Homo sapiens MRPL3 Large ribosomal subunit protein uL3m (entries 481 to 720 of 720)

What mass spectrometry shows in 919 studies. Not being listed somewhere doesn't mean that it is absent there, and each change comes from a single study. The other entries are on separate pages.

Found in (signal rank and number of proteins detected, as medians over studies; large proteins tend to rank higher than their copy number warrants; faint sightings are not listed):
T cells: #2800 of 4700 (2 studies, 2200 to 3300)
peripheral blood mononuclear cells: #3100 of 5900 (3 studies, 3000 to 4100)
EGI-1 cells: #3100 of 5800 (1 study)
SET-2 cells: #3100 of 5900 (1 study)
cultured adipocytes: #3200 of 6000 (1 study)
UT-7 cells: #3100 of 5900 (1 study)
peripheral blood leukocytes: #2600 of 4100 (1 study)
skin fibroblasts: #2700 of 4500 (5 studies, 2200 to 5800)
ovarian tumor: #3500 of 7300 (3 studies, 3300 to 3700)
heart: #2700 of 4200 (1 study)
bone marrow mesenchymal stromal cells: #2900 of 4800 (2 studies, 2400 to 3300)
monocyte-derived macrophages: #3100 of 5800 (4 studies, 2500 to 3600)
neurons: #3100 of 5800 (1 study)
DU145 cells: #3200 of 6200 (2 studies, 2900 to 3600)
cultured breast cell line: #3500 of 6900 (1 study)
stem cell-derived cerebral organoids: #3100 of 5600 (1 study)
Mono-Mac-6 cells: #3200 of 6000 (1 study)
cardiac fibroblasts: #2600 of 3900 (1 study)
ovarian clear cell carcinoma cells: #3300 of 6100 (1 study)
OCI-AML3 cells: #2800 of 4300 (3 studies, 2300 to 2900)
hTERT RPE-1 cells: #3700 of 7800 (2 studies, 3200 to 4200)
lentoid bodies: #3900 of 8700 (1 study)
intestinal organoid monolayers (Homo sapiens with microbial community): #3400 of 6300 (1 study)
LGG275 astrocytoma cells: #3100 of 5300 (1 study)
myotubes: #2900 of 4800 (1 study)
HK-2 cells (Homo sapiens with Severe acute respiratory syndrome coronavirus 2): #2800 of 4300 (1 study)
exocrine pancreas: #3500 of 6700 (1 study)
dental pulp stem cells: #2800 of 4400 (1 study)
kidney: #2900 of 4500 (3 studies, 1600 to 4200)
Ewing sarcoma xenograft tumors (Homo sapiens with Mus musculus): #3200 of 5600 (1 study)
HFFF-TERT fibroblasts (Homo sapiens with human cytomegalovirus): #3700 of 7300 (1 study)
colon goblet cells: #3500 of 6800 (1 study)
CD34+ bone marrow cells: #2800 of 4100 (1 study)
NALM-6 cells: #3900 of 8100 (1 study)
medulloblastoma: #3800 of 7700 (2 studies, 3400 to 4200)
lung microvascular endothelial cells: #2900 of 4600 (1 study)
cortical organoids: #3000 of 4900 (3 studies, 1200 to 3200)
OKF6/TERT1 cells: #2800 of 4100 (1 study)
hESC-derived organoids: #3700 of 7200 (1 study)
transplanted colon organoids: #3000 of 4700 (1 study)
synovial fibroblasts: #3400 of 6000 (1 study)
iPSC-derived dopaminergic neurons: #4100 of 8800 (1 study)
CA1 region of hippocampus: #3200 of 5300 (1 study)
cerebral cortex: #3400 of 6200 (2 studies, 3300 to 3600)
naive pluripotent stem cells: #2900 of 4300 (1 study)
MUTZ-3 cells: #2800 of 4200 (1 study)
pancreatic stroma: #3300 of 5300 (1 study)
HEL92.1.7 cells: #3400 of 5800 (1 study)
iPSC-derived macrophages: #3800 of 7200 (2 studies, 3700 to 4000)
LM2 cells: #3900 of 7400 (1 study)
kidney organoids: #2900 of 4200 (1 study)
NCI-H929 cells: #4200 of 8500 (1 study)
BT40 cells: #3100 of 4600 (1 study)
OCI-AML2 cells: #3600 of 6100 (1 study)
iPSC-derived neuronal cells: #4000 of 7600 (1 study)
brain: #3700 of 6300 (1 study)
LPS141 cells: #3800 of 6600 (1 study)
cervical squamous cell carcinoma cells: #3700 of 6300 (1 study)
EBC-1 cells: #3900 of 7100 (1 study)
interventricular septum: #3400 of 5400 (1 study)
exocrine pancreas parenchyma: #3600 of 5900 (1 study)
temporal cortex: #3400 of 5300 (1 study)
fibroblasts (Homo sapiens with human cytomegalovirus): #3900 of 6600 (1 study)
hippocampus: #3500 of 5300 (1 study)
Flp-In T-REx 293 cells: #4400 of 8300 (1 study)
OPM-2 cells: #4400 of 8100 (1 study)
JJN-3 cells: #4500 of 8400 (1 study)
pleura: #3700 of 5500 (1 study)
melanoma: #4300 of 7400 (2 studies, 3500 to 5100)
iPSC-derived retinal pigment epithelium: #4400 of 7600 (1 study)
hippocampal graft (Homo sapiens with Mus musculus): #4400 of 7600 (1 study)
HEL cells: #3700 of 5500 (1 study)
jejunal mucosa: #4100 of 6400 (1 study)
jejunal enteroids: #4200 of 6700 (1 study)
LX-2 cells: #4800 of 7300 (2 studies, 4400 to 5100)
retinal pigment epithelium: #4700 of 7100 (1 study)
fibroblasts (Homo sapiens with Murine respirovirus): #4900 of 7300 (1 study)
head and neck squamous cell carcinoma tumor: #5600 of 9200 (1 study)

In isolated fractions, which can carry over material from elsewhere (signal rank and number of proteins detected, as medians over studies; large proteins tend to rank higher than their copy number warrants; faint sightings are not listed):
HEK293T cells, mitoribosomes: #65 of 580 (1 study)
K562 cells, mitochondria: #270 of 3100 (1 study)
HCT116 cells, mitochondria: #240 of 1900 (2 studies, 140 to 330)
HAP1 cells, mitochondria: #300 of 2700 (1 study)
melanoma cells, 40S ribosomal subunits: #130 of 460 (1 study)
mammary epithelial cells, ribosomes: #190 of 880 (1 study)
HEK293 cells, polysome fractions 9-10: #380 of 2900 (1 study)
HEK293T cells, mitochondria: #390 of 2800 (3 studies, 320 to 510)
HEK293F cells, microsomes: #600 of 3500 (1 study)
SH-SY5Y cells, mitochondria: #550 of 3000 (1 study)
fibroblasts, mitochondria: #570 of 2300 (1 study)
HEK293 cells, mitochondria: #690 of 3100 (6 studies, 470 to 1600)
K562 cells, mitochondria soluble fraction: #610 of 2200 (1 study)
U2OS cells, mitochondria-enriched membranes: #840 of 3900 (1 study)
IMR-90 cells, insoluble fraction: #1200 of 7300 (1 study)
pancreatic cancer cell lines, nucleus: #790 of 2800 (1 study)
K562 cells, mitochondria insoluble fraction: #790 of 2700 (1 study)
induced pluripotent stem cells, mitochondria-enriched membranes: #890 of 3300 (1 study)
U2OS cells, mitochondrial membranes: #950 of 3600 (1 study)
SK-N-AS cells, plasma membrane: #1100 of 4400 (1 study)
engineered vascular tissue, ECM-enriched extract (guanidine): #1800 of 7800 (1 study)
Huh7 cells, cytoplasm: #1600 of 5700 (1 study)
metastatic melanoma tissue, extracellular vesicles: #1700 of 6000 (1 study)
fibroblasts, organelles: #1900 of 6700 (1 study)
IMR-90 cells, soluble fraction: #2100 of 7100 (1 study)
fibroblasts, organelles (Homo sapiens with Murine respirovirus): #2000 of 6700 (1 study)

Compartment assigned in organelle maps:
mitochondrion: U2OS cells, Flp-In 293 cells, MRC-5 cells, fibroblasts, HFFF2 cells, liver, HEK293 cells, SGBS adipocytes, THP-1 cells, A549 cells

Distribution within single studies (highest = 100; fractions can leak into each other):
HCC2157 cells 100, MDA-MB-231 cells 80, MDA-MB-453 cells 76, HCC1599 cells 75, down to HCC1937 cells 57
EBV B lymphoblastoid cells cell surface 100, RS4;11 cells cell surface 82, BV-173 cells cell surface 66, SEM cells cell surface 46, down to KOPN-8 cells cell surface 26
HL-60 cells 100, PLB-985 cells 65, ME-1 cells 60, EOL-1 cells 54, down to OCI-AML2 cells 26
KYSE-270 cells 100, SU.86.86 cells 100, TT cells 97, COR-L24 cells 47
CAL-33 cells 100, HEK293T cells 78, SK-N-AS cells 65, Jurkat cells 43
HepG2 cells 100, HuH-6 cells 78, HuH-1 cells 67, PLC/PRF/5 cells 61, down to SNU-387 cells 28
AsPC-1 cells 100, MIA PaCa-2 cells 95, Panc 10.05 cells 66, PANC-1 cells 56, down to SW1990 cells 54
HepG2 cells 100, Huh-6 cells 78, HuH-1 cells 67, PLC/PRF/5 cells 61, down to SNU-387 cells 27
OVSAHO cells 100, JHOC-5 cells 94, ES-2 cells 93, KURAMOCHI cells 82, down to SK-OV-3 cells 49
fractions of neural stem cells: cytosol 100, whole 88, nucleus 37
MCF10A cells 100, MDA-MB-231 cells 53, BT-549 cells 42
fractions of HEK293T cells: SEC61b-positive ER membrane vesicles 100, whole 75, microsomes 43
fractions of MDA-MB-231 cells: motile vesicles 100, blebbisomes 72, large extracellular vesicles 10, small extracellular vesicles 1

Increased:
22Rv1 prostate cancer cells vs benign RWPE-1 cells, both in MEM — human 22Rv1 prostate cancer cells vs human RWPE-1 benign prostate epithelial cells — 1.7-fold (n=3)
EBV infection (4 days) vs uninfected — primary B cells isolated from human peripheral blood and cultured — 1.4-fold (n=3)
EBV infection (7 days) vs uninfected — primary B cells isolated from human peripheral blood and cultured — 1.4-fold (n=3)
EBV infection (14 days) vs uninfected — primary B cells isolated from human peripheral blood and cultured — 1.4-fold (n=3)
adipogenic differentiation (14 days) vs undifferentiated — human bone marrow-derived mesenchymal stromal cells expanded in culture — 2-fold (n=5)
triple-negative breast tumor vs matched adjacent non-tumor tissue — surgically resected breast tissue from patients with triple-negative breast cancer — 1.8-fold (n=9)
cortical organoids (BrainPhys medium) vs undifferentiated iPSCs — 10-week cortical organoids differentiated from human induced pluripotent stem cells vs human induced pluripotent stem cells (UCLiOO017-A-1 line) — 1.5-fold (n=3)
rosiglitazone vs solvent control — adipocytes differentiated in culture from stromal vascular fraction cells of human subcutaneous adipose tissue — 2.5-fold (n=7)
Barrett's esophagus vs normal esophagus — esophageal biopsies from humans — 1.6-fold (n=5)
BRG1 knockout after 8 months vs early time point — human HCT116 colorectal cancer cells — 1.4-fold (n=2)
alternative oxidase expression vs none, in COX4I1/COX4I2 knockout cells — human HEK293 cells — 2.4-fold (n=3, technical repeats)
MFN2-FLAG re-expression vs MFN2 knockout — human HEK293 cells — 1.6-fold (n=5)
narciclasine (24 h) vs DMSO — human HMC3 microglial cells — 1.6-fold (n=3)
Torin2 (24 h) vs DMSO — human HMC3 microglial cells — 1.5-fold (n=3)
iPSC 201B7 vs parental dermal fibroblasts — human induced pluripotent stem cells 201B7 vs human dermal fibroblasts HDF1388 in culture — 1.8-fold (n=3)
day 17 of differentiation vs day 0 iPSCs — human Ff-I01 iPSCs differentiated into hepatocyte-like cells in 2D culture — 1.5-fold (n=2)
imatinib-resistant ImR vs parental K562, both drug-free — human K562 chronic myeloid leukemia cells and their imatinib-resistant derivative ImR — 1.4-fold (n=4)
hepatocellular carcinoma tumor vs adjacent non-tumor tissue — liver tissue from patients with hepatocellular carcinoma — 3.1-fold (n=124)
hepatocellular carcinoma tumor vs adjacent non-tumorous liver — immune cell-depleted cell pellets (tumor, hepatocyte and stromal cells) from liver tissue of patients with hepatocellular carcinoma — 2.2-fold (n=29)
LNCaP prostate cancer cells vs benign RWPE-1 cells, both in MEM — human LNCaP prostate cancer cells vs human RWPE-1 benign prostate epithelial cells — 2.2-fold (n=3)
3T3-L1A-derived extracellular vesicles (2 µg/ml, 48 h) vs untreated — human MCF-7 breast cancer cells — 1.5-fold (n=9)
day 59 duct-like organoids vs day 13 pancreatic progenitors — pancreatic cells differentiated in vitro from human embryonic stem cell line HUES8 — 1.4-fold (n=3)
retinoic acid in 10% FBS for 6 days vs undifferentiated — human SH-SY5Y neuroblastoma cells — 1.7-fold (n=3)
long-term endurance training vs untrained, in women — vastus lateralis skeletal muscle of adult women — 1.4-fold (n=8)
periprosthetic joint infection vs non-infectious arthroplasty failure — sonicate fluid from arthroplasty components removed at revision surgery from people — 4.2-fold (n=24)
MVA infection (12 h) vs mock-infected (12 h) — PMA-differentiated human THP-1 macrophages — 1.3-fold (n=2)
MVA infection with cytosine arabinoside (12 h) vs mock-infected (12 h) — PMA-differentiated human THP-1 macrophages — 1.3-fold (n=2)

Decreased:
TGS1 knockdown vs control shRNA — human acute myeloid leukaemia cells — 1.6-fold (n=3)
LPS (24 h) vs untreated — differentiated polarized monolayers of human ARPE-19 cells — 2.1-fold (n=3)
osteogenic induction for 14 days vs growth medium (day 0), mock control cells — human ASC/TERT1 adipose-derived mesenchymal stem cells carrying an empty vector — 1.7-fold (n=3)
BT-549 triple-negative breast cancer cells vs non-tumorigenic MCF-10A cells — human BT-549 breast cancer cells vs human MCF-10A breast epithelial cells — 2.3-fold (n=9)
RS-35d (20 µM, 24 h) vs DMSO vehicle — human BxPC-3 pancreatic ductal adenocarcinoma cells — 4-fold (n=3)
SARS-CoV-2 infection (24 h) vs mock — human Calu-3 cells — 1.5-fold (n=3)
IMT1 (24 h) vs untreated — cultured human cancer cells — 2.8-fold (n=5)
IMT1 (48 h) vs untreated — cultured human cancer cells — 3.1-fold (n=5)
IMT1 (96 h) vs untreated — cultured human cancer cells — 3.7-fold (n=5)
hESC-macrophage engraftment vs no macrophages, day 3 — engineered cardiac microtissues from human embryonic stem cell-derived cardiomyocytes and fibroblasts — 1.9-fold (n=7)
day 43 vs day 0 of differentiation — human cerebral organoids derived from stem cells — 1.7-fold (n=4)
day 70 vs day 0 of differentiation — human cerebral organoids derived from stem cells — 2.1-fold (n=4)
day 120 vs day 0 of differentiation — human cerebral organoids derived from stem cells — 2.2-fold (n=4)
colorectal cancer vs adenoma — colorectal carcinoma tissue vs colorectal adenoma tissue — 1.6-fold (n=30)
20 µM berberine vs DMSO control — human DLD-1 colon cancer cells — 2.2-fold (n=3, technical repeats)
USP18 knockout vs wild type, both treated with IFN — human HAP1 cells — 2.1-fold (n=3)
20 µM berberine vs DMSO control — human HCT116 colon cancer cells — 2.4-fold (n=3, technical repeats)
MRPS27 knockout vs wild type — human HEK293 cells — 1.6-fold (n=4)
MRPS31 knockout vs wild type — human HEK293 cells — 1.6-fold (n=4)
GTPBP8 knockout vs wild type — mitochondria isolated from human HEK293 cells — 1.6-fold (n=3)
MFN2 knockout vs wild type — human HEK293 cells — 1.7-fold (n=5)
COX6B1 knockout vs wild type — human HEK293 cells — 2.2-fold (n=3)
ATP5F1B knockout vs wild type — human HEK293 cells — 2.3-fold (n=3)
SDHA knockout vs control — human HEK293 cells — 1.6-fold (n=3)
doxycycline-induced SPG7 E409Q vs uninduced (DMSO) — human HEK cells with inducible His-tagged SPG7 — 1.8-fold (n=5)
chronic heat stress 39 °C for 1 day vs 37 °C, Hsp90α knockout — human HEK293T cells — 1.5-fold (n=3)
chronic heat stress 39 °C for 4 days vs 37 °C, Hsp90α knockout — human HEK293T cells — 2-fold (n=3)
chronic heat stress 39 °C for 1 day vs 37 °C, Hsp90β knockout — human HEK293T cells — 1.6-fold (n=3)
chronic heat stress 39 °C for 4 days vs 37 °C, Hsp90β knockout — human HEK293T cells — 2-fold (n=3)
25 µM mitragynine (24 h) vs DMSO vehicle — human HT-29 colorectal adenocarcinoma cells — 1.6-fold (n=5)
50 µM mitragynine (24 h) vs DMSO vehicle — human HT-29 colorectal adenocarcinoma cells — 1.6-fold (n=5)
day 7 vs day 0 of differentiation — human imBMEP-A immortalized bone marrow erythroid progenitor cells — 3.5-fold (n=8)
hydrogen peroxide (2 h, lysed 24 h later) vs untreated — proliferative early-passage human IMR90 lung fibroblasts — 1.6-fold (n=3)
day 10 vs day 0 of neuronal differentiation — H9 human embryonic stem cells differentiating into induced neurons by NGN2 induction — 1.4-fold (n=2)
day 12 vs day 0 of neuronal differentiation — H9 human embryonic stem cells differentiating into induced neurons by NGN2 induction — 1.4-fold (n=2)
pro-fibrotic conditions (no bFGF, higher seeding density) vs control (bFGF) — decellularized extracellular matrix deposited by iPSC-derived cardiac fibroblasts — 3-fold (n=3)
day 14 of neuronal differentiation vs undifferentiated iPSCs — human KOLF2.1J iPSCs differentiated into neurons in culture — 1.6-fold (n=5)
day 21 of neuronal differentiation vs undifferentiated iPSCs — human KOLF2.1J iPSCs differentiated into neurons in culture — 1.7-fold (n=5)
MYLIP knockdown vs non-targeting control — lysosomes isolated by Lyso-IP from human K562 CRISPRi cells (total lysosomal extract) — 1.5-fold (n=3)
GC7 vs untreated — human LNCaP prostate cancer cells — 3.6-fold (n=3)
day 15 of differentiation vs day 0, wild type — human LUHMES cells differentiated towards neurons in culture — 2-fold (n=3)
M2 macrophages vs monocytes — monocyte-derived myeloid cells from healthy human blood donors vs monocytes from healthy human blood donors — 1.9-fold (n=3)
TGF-β1 (10 days) vs untreated — human MCF10A cells — 1.4-fold (n=2)
long-term estrogen-deprived (LTED) vs parental, both serum-starved and unstimulated — human MCF7 breast cancer cells — 1.5-fold (n=3)
TR-57 (150 nM, 48 h) vs DMSO vehicle — human MDA-MB-231 triple-negative breast cancer cells — 2.5-fold (n=11)
MDA-MB-231 triple-negative breast cancer cells vs non-tumorigenic MCF-10A cells — human MDA-MB-231 breast cancer cells vs human MCF-10A breast epithelial cells — 1.8-fold (n=9)
PMA (96 h) vs untreated — human MO3.13 oligodendroglial cell line — 1.5-fold (n=3)
100 nM crenolanib vs DMSO control — human MOLM-14 acute myeloid leukemia cells — 1.4-fold (n=3)
BCL2 inhibitor (72 h) vs DMSO — human high-grade serous ovarian cancer cells — 1.7-fold (n=3)
compound T (48 h) vs DMSO — human PC3 cells — 1.9-fold (n=3)
STAU1 knockdown vs control — human RD embryonal rhabdomyosarcoma cells — 1.5-fold (n=3)
day 8 vs day 0 of neuronal induction, 2D culture — human ReNcell neural stem cells differentiated into neurons — 1.5-fold (n=2)
day 18 vs day 0 of neuronal induction, 2D culture — human ReNcell neural stem cells differentiated into neurons — 1.3-fold (n=2)
10 µM TBBPA vs DMSO (8 days) — in vitro differentiated human SGBS adipocytes — 3.7-fold (n=4)
FB23-2 (8 µM, 24 h) vs DMSO — patient-derived SU-DIPGXIII diffuse midline glioma cells — quantified only in DMSO control (n=3)
prostratin vs untreated — human U1 promonocytic cells latently infected with HIV-1 — 1.3-fold (n=3)
DON vs untreated — human U1 promonocytic cells latently infected with HIV-1 — 1.4-fold (n=3)
DON plus prostratin vs untreated — human U1 promonocytic cells latently infected with HIV-1 — 1.5-fold (n=3)

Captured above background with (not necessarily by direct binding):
wild-type TRIM25 vs no TRIM25 (knockout), 32 h after Sindbis virus infection — TRIM25 co-immunoprecipitations from TRIM25-knockout human 293T cells with doxycycline-inducible TRIM25 — 11-fold (n=3)
FLAG-PLIN5 pull-down vs FLAG-β-Gal pull-down — anti-FLAG pull-downs from human AC16 cardiomyocytes — quantified only in PLIN5 wt IP (n=3)
FLAG-PLIN5(Δ461-463) pull-down vs FLAG-β-Gal pull-down — anti-FLAG pull-downs from human AC16 cardiomyocytes — quantified only in PLIN5 Δ461-463 IP (n=3)
Sid bait pull-down vs resin without bait, untreated cells — Sid-bait resin pull-downs from human cultured cells — quantified only in untreated, Sid (n=3)
Sid bait pull-down vs resin without bait, monensin-treated cells — Sid-bait resin pull-downs from human cultured cells — quantified only in monensin, Sid (n=3)
BirA*-ARGLU1 pull-down vs BirA* alone, both vehicle-treated — BioID streptavidin pull-downs of BirA*-ARGLU1 from human Flp-In T-REx 293 cells vs streptavidin pull-downs of BirA* control from human Flp-In T-REx 293 cells — 27-fold (n=2)
hnRNP U immunoprecipitation vs control IgG — immunoprecipitates from cytoplasmic extracts of human HCT116 cells — quantified only in hnRNP U IP (n=4)
anti-p62 immunoprecipitation vs IgG control, tetrasomy 5 cells with bafilomycin A1 — immunoprecipitates from human HCT116 colon carcinoma cells — quantified only in 5/4 p62 BafA1 (n=4)
UV crosslinked vs non-crosslinked — poly(A) RNA-bound proteins from mitochondria isolated from 4-thiouridine-labelled human HEK293e cells — quantified only in crosslinked (n=3)
KAT6A wild-type pull-down vs GFP alone — anti-FLAG pull-downs from human HEK293 cells stably expressing FLAG-HA-tagged proteins — quantified only in KAT6A wild-type (n=2)
GTPBP8-BirA* vs mitochondrial targeting sequence-BirA* control — streptavidin pull-downs of biotinylated proteins from mitochondria of human HEK293 Flp-In T-REx cells expressing BirA* fusions — 6-fold (n=3)
GTPBP8 S124A-BirA* vs mitochondrial targeting sequence-BirA* control — streptavidin pull-downs of biotinylated proteins from mitochondria of human HEK293 Flp-In T-REx cells expressing BirA* fusions — 5.2-fold (n=3)
MTS-APEX2 labelling pull-down vs negative control — streptavidin pull-downs of biotin-labelled proteins from human HEK293 cells expressing mitochondrial matrix-targeted APEX2 — quantified only in MTS-APEX2 (n=3)
NDUFAB1-FLAG pull-down vs wild-type control pull-down — anti-FLAG pull-downs from human HEK293T cells — 4.4-fold (n=3)
GTPBP5::FLAG pull-down vs control HEK293T FLAG pull-down — anti-FLAG pull-downs from mitochondria of human HEK293T Flp-In T-REx cells — 39-fold (n=2)
H1.2 pull-down vs empty beads — Strep-Tactin pull-downs from human HEK293T cell lysate — 67-fold (n=3)
H1.2 pull-down vs beads only — Strep-tag pull-downs from human HEK293T cell lysate with recombinant H1.2 bait vs Strep-tag pull-downs from human HEK293T cell lysate with no bait protein — 110-fold (n=3)
organic solvent extraction of cross-linked nucleic acid-protein complexes vs total cell lysate — human 293T cells — 3.5-fold (n=3)
HA-tagged IGF2BP2 pull-down vs empty-vector control pull-down, mock-infected — anti-HA pull-downs from human Huh7.5 hepatoma cells — quantified only in IGF2BP2 mock (n=5)
HA-tagged IGF2BP2 pull-down vs empty-vector control pull-down, Zika virus-infected — anti-HA pull-downs from human Huh7.5 hepatoma cells — quantified only in IGF2BP2 ZIKV (n=5)
HOTAIR probe pull-down vs LacZ probe pull-down — ChIRP pull-downs with HOTAIR probes from UV-crosslinked human MCF7 cells vs ChIRP pull-downs with LacZ control probes from UV-crosslinked human MCF7 cells — quantified only in HOTAIR (n=3)
ERα pull-down vs IgG, both DMSO-treated — RIME pull-downs from human MCF-7 cells — quantified only in ER DMSO (n=4)
ERα pull-down vs IgG, both dTRIM24-treated — RIME pull-downs from human MCF-7 cells — quantified only in ER dTRIM24 (n=4)
SRSF7-GFP pull-down vs GFP alone, both with DMSO-free untreated cells — anti-GFP pull-downs from human MDA-MB-231 cells expressing SRSF7-GFP vs anti-GFP pull-downs from human MDA-MB-231 cells expressing GFP — 2.7-fold (n=4)
nuclear HSL immunoprecipitation vs IgG control — nuclear anti-HSL immunoprecipitates from human preadipocytes vs nuclear anti-IgG immunoprecipitates from human preadipocytes — quantified only in HSL IP (n=3)

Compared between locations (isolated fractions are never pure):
membrane/organelle fraction vs cytosol, resting cells — Homo sapiens CD4+ T cells — 3.6-fold higher (n=3)
fibroblasts vs iPSCs — Homo sapiens — 1.4-fold lower (n=3)
nuclear vs cytoplasmic fraction, mock-infected — Homo sapiens foreskin fibroblasts — 2.5-fold lower (n=3)
HCT116 vs HCT15 cells, both with BSA vehicle — Homo sapiens — 1.5-fold higher (n=6)
nuclear fraction vs cytoplasmic fraction — Homo sapiens HEK293F cells — 1.8-fold higher (n=4)
microsomes vs cell lysate — human HEK293T cells expressing cleavable epitope-tagged REEP5 — 1.9-fold lower (n=3)
microsomes vs cell lysate — human HEK293T cells expressing cleavable epitope-tagged SEC61b — 1.8-fold lower (n=3)
HepG2 cells vs PH5CH hepatocytes — Homo sapiens — 2.9-fold higher (n=3)
MoVes vs small EVs — extracellular vesicles from human MDA-MB-231 breast cancer cells — 120-fold higher (n=3)
nucleus vs whole cell input — human neural stem cells — 2.4-fold lower (n=4)
nucleus vs cytosol — human neural stem cells — 2.7-fold lower (n=4)
ductal organoids vs exocrine tissue — Homo sapiens — 2.7-fold higher (n=2)